## CDH2 – Cadherin 2 in Chlorocebus sabaeus [A0A0D9RZ03]

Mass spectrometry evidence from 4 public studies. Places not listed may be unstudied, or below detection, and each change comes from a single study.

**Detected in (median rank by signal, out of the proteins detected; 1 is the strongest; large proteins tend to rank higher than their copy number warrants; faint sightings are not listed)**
* COS-7 cells	#620 of 7900 (1 study)
* Vero E6 cells (Chlorocebus sabaeus with Severe acute respiratory syndrome coronavirus 2)	#1300 of 4400 (3 studies, 1100 to 4000)
* Vero E6 cells	#2700 of 5100 (2 studies, 1100 to 4200)